# Low-affinity glucose transporter HXT3 (HXT3), Saccharomyces cerevisiae

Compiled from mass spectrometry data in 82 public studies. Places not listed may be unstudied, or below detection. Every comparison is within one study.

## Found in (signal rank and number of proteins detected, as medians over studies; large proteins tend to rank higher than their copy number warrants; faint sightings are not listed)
- cultured cells: rank 660 of 3000 (65 studies, middle half 440 to 1000)

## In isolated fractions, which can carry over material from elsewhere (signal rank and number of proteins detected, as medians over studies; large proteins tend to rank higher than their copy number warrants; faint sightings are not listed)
- cultured cells, vacuolar membrane: rank 21 of 2600 (1 study)
- cultured cells, pellet fraction (high molecular weight complexes): rank 36 of 830 (1 study)
- cultured cells, insoluble fraction: rank 180 of 3000 (2 studies, 89 to 270)
- cultured cells, mitochondria: rank 220 of 3500 (2 studies, 150 to 280)
- cultured cells, 6,000 g pellet: rank 240 of 4000 (1 study)
- cultured cells, 12,000 g pellet: rank 240 of 3600 (1 study)
- cultured cells, 1,000 g pellet: rank 320 of 3900 (1 study)
- cultured cells, 3,000 g pellet: rank 350 of 3900 (1 study)
- cultured cells, nucleus: rank 320 of 3400 (2 studies, 230 to 420)
- cultured cells, ribosomes: rank 370 of 1900 (1 study)
- cultured cells, 24,000 g pellet: rank 580 of 3400 (1 study)
- cultured cells, vacuoles: rank 440 of 2100 (1 study)
- cultured cells, chromatin: rank 660 of 4300 (2 studies, 570 to 750)
- cultured cells, soluble fraction: rank 440 of 1800 (1 study)

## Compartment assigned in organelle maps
- plasma membrane: yeast cells

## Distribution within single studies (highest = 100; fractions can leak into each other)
- fractions of cultured cells: 100 kDa filter retentate 100
- fractions of cultured cells: 6,000 g pellet 100, 1,000 g pellet 89, 3,000 g pellet 88, 12,000 g pellet 78, down to 78,000 g pellet 2

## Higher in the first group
- Saccharomyces cerevisiae chemostat cultures at dilution rate 0.2 per hour; nitrogen limitation (C/N 50) vs carbon limitation: 2.5× (n=2)
- Saccharomyces cerevisiae chemostat cultures at dilution rate 0.2 per hour; nitrogen limitation (C/N 115) vs carbon limitation: 4× (n=2)
- Saccharomyces cerevisiae cells; 2 h recovery vs YPE growth, wild type: 3× (n=3)
- Saccharomyces cerevisiae cells grown on synthetic minimal glucose medium for 24 h; PMR1 deletion vs wild type: 2.2× (n=3)
- Saccharomyces cerevisiae W303-derived yeast cells; pho81 deletion vs wild type, both under phosphate starvation: 1.7× (n=3)
- Saccharomyces cerevisiae W303-derived yeast cells; atg13 pho81 double deletion vs wild type, both under phosphate starvation: 1.5× (n=3)

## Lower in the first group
- wild-type Saccharomyces cerevisiae cells grown in SCD medium; tunicamycin (4 h) vs untreated: 3× (n=4)
- wild-type Saccharomyces cerevisiae cells grown in SCD medium; tunicamycin (4 h) vs untreated, in rpn4 deletion cells: 2× (n=4)
- chromatin fraction of alpha-factor G1-arrested Saccharomyces cerevisiae cells; Zeocin vs untreated, in wild-type cells: 1.4× (n=3)
- ymr1∆ inp53∆ mutant Saccharomyces cerevisiae cells; tryptophan-lacking vs tryptophan-containing medium, both in hydroxyurea: 2× (n=3)
- Saccharomyces cerevisiae cells; 37 °C for 60 min vs 25 °C, Hsf1-depleted Msn2/4-deleted cells: 1.7× (n=3)
- Saccharomyces cerevisiae BY4741 cells grown in YPD; 41°C for 4 h vs 25°C, in wild-type: 1.7× (n=3)
- Saccharomyces cerevisiae BY4741 cells; 2 h glycerol at 37°C vs glucose, wild type: 1.8× (n=4)
- clarified lysate of Saccharomyces cerevisiae BY4742 cells from log-phase culture; desiccated and rehydrated soluble fraction vs total lysate: 2.5× (n=3)
- whole-cell homogenate of Saccharomyces cerevisiae (strain SSY122) cells grown in SCD medium; 8 mM DTT (2 h) vs untreated: 1.8× (n=3)
- whole-cell homogenate of Saccharomyces cerevisiae (strain SSY122) cells grown in SCD medium; 2 ug/ml tunicamycin (3 h) vs untreated: 2.5× (n=3)

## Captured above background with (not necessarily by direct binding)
- anti-GFP pull-downs from rapamycin-treated Saccharomyces cerevisiae cells; eGFP-Atg8 pull-down (wild-type Ede1) vs untagged control: 68× (n=4)
- anti-GFP pull-downs from rapamycin-treated Saccharomyces cerevisiae cells; eGFP-Atg8 pull-down (Ede1 AIM mutant) vs untagged control: 3.4× (n=4)
- cobalt-affinity pull-downs from UV-irradiated Saccharomyces cerevisiae W303 cells; His-Hsc82 pull-down vs untagged strain pull-down: 2.1× (n=3)

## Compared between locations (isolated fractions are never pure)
- high-speed sedimentation fractions of cross-linked lysate of Saccharomyces cerevisiae cells expressing Myc-tagged Tpk3; pellet vs supernatant fraction, unstressed: 12× higher (n=3)
- Saccharomyces cerevisiae cells expressing Elo3 bait grown in SCD complete medium; Elo3-isolated ER membranes vs whole cell lysate: 11× higher (n=3)
- Saccharomyces cerevisiae cells expressing Rtn1 bait grown in SCD complete medium; Rtn1-isolated ER membranes vs whole cell lysate: 11× higher (n=3)

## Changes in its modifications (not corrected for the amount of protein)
- S14 phosphorylation (P32466): Saccharomyces cerevisiae wild-type cells grown in synthetic dextrose complete medium; nitrogen starvation vs exponential growth, wild type: 1.9× higher (n=6)
- S23 phosphorylation (P32466): Saccharomyces cerevisiae cells grown in synthetic dextrose complete medium; npr1 deletion vs wild type, both treated with rapamycin for 1 h: 19× higher (n=3)
- S23 phosphorylation (P32466): Saccharomyces cerevisiae cells grown in synthetic dextrose complete medium; rapamycin for 1 h vs untreated, in npr1 deletion cells: 1.6× lower (n=3)
- S23 phosphorylation (P32466): Saccharomyces cerevisiae wild-type cells grown in synthetic dextrose complete medium; nitrogen starvation vs exponential growth, wild type: 26× lower (n=6)
- S23 phosphorylation (P32466): Saccharomyces cerevisiae BY4741 cells; starvation vs exponential growth: 3× lower (n=2)
- S25 phosphorylation (P32466): Saccharomyces cerevisiae cells grown in synthetic dextrose complete medium; rapamycin for 1 h vs untreated, in npr1 deletion cells: 1.7× lower (n=3)
- S25 phosphorylation (P32466): Saccharomyces cerevisiae wild-type cells grown in synthetic dextrose complete medium; nitrogen starvation vs exponential growth, wild type: 13× lower (n=6)
- S26 phosphorylation (P32466): Saccharomyces cerevisiae cells grown in synthetic dextrose complete medium; rapamycin for 1 h vs untreated, in npr1 deletion cells: 1.8× lower (n=3)
- S26 phosphorylation (P32466): Saccharomyces cerevisiae wild-type cells grown in synthetic dextrose complete medium; nitrogen starvation vs exponential growth, wild type: 6× lower (n=6)
- S26 phosphorylation (P32466): Saccharomyces cerevisiae BY4741 cells; starvation vs exponential growth: 6.2× lower (n=2)
- S534 phosphorylation (P32466): Saccharomyces cerevisiae cells grown in synthetic dextrose complete medium; npr1 deletion vs wild type, both treated with rapamycin for 1 h: 23× lower (n=3)
- S534 phosphorylation (P32466): Saccharomyces cerevisiae wild-type cells grown in synthetic dextrose complete medium; nitrogen starvation vs exponential growth, wild type: 5× higher (n=6)
- S9 phosphorylation (P32466): Saccharomyces cerevisiae wild-type cells grown in synthetic dextrose complete medium; nitrogen starvation vs exponential growth, wild type: 2.4× higher (n=6)